CFB – Complement factor B, Felis catus

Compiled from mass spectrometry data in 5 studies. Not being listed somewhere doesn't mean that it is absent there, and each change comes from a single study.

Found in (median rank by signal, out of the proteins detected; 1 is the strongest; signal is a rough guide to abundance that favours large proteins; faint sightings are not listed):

  blood serum: #42 of 860 (2 studies, 29 to 56)
  connective tissue: #150 of 1800 (1 study)
  renal medulla: #170 of 2400 (1 study)
  renal cortex: #320 of 2600 (1 study)
  oocytes: #1500 of 3200 (1 study)
  skeletal muscle: #1300 of 2100 (1 study)